# Mitochondrial Ribosomal Protein, Small (mrps-22), Caenorhabditis elegans

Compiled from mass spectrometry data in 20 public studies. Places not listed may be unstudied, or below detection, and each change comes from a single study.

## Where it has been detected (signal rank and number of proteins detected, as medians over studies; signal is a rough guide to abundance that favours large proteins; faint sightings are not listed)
- adult worm  rank 190 of 2100 (1 study)
- young adult  rank 800 of 5200 (2 studies, 550 to 1000)
- whole animal  rank 1100 of 5000 (3 studies, 1000 to 1100)
- gonad  rank 820 of 2500 (1 study)
- whole body  rank 1400 of 5100 (4 studies, 1200 to 1600)
- whole organism  rank 1400 of 4100 (6 studies, 1300 to 1800)
- larva  rank 1700 of 3300 (1 study)
- intestine  rank 1500 of 2100 (1 study)

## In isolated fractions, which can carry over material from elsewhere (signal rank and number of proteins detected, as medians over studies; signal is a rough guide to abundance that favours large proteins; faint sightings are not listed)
- whole animal, insoluble fraction  rank 950 of 3900 (1 study)

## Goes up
- added Hsp16.2 vs no added chaperone, in insoluble fraction of lysate from non-synchronized hsp-17 deletion Caenorhabditis elegans heated at 37 °C: 4.4× (n=4)
- added Sip1 vs no added chaperone, in insoluble fraction of lysate from non-synchronized hsp-17 deletion Caenorhabditis elegans heated at 37 °C: 1.9× (n=4)

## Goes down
- adult day 10 vs adult day 1, in single whole adult Caenorhabditis elegans worms: 1.8× (n=10)
- adult day 5 vs adult day 1, in single whole adult Caenorhabditis elegans worms: 2.3× (n=11)
- added Hsp17 vs no added chaperone, in soluble fraction of lysate from non-synchronized hsp-17 deletion Caenorhabditis elegans heated at 37 °C: 3.1× (n=4)
- day 5 vs day 1 of adulthood, wild type, in whole adult C. elegans worms: 1.8× (n=4)
- day 15 vs day 1 of adulthood, wild type, in whole adult C. elegans worms: 2.2× (n=4)

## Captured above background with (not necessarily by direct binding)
- UV-crosslinked vs non-crosslinked oligo(dT) capture, wild type, in oligo(dT) pull-downs from young adult wild-type Caenorhabditis elegans worms: 82× (n=2)
- UV-crosslinked vs non-crosslinked oligo(dT) capture, vhl-1(ok161) mutant, in oligo(dT) pull-downs from young adult vhl-1(ok161) mutant Caenorhabditis elegans worms: 62× (n=2)

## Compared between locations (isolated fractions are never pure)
- gonad vs intestine, single-worm tissue, in Caenorhabditis elegans: 4.7× higher (n=6)
- gonad vs intestine, in Caenorhabditis elegans: 2.8× higher (n=3)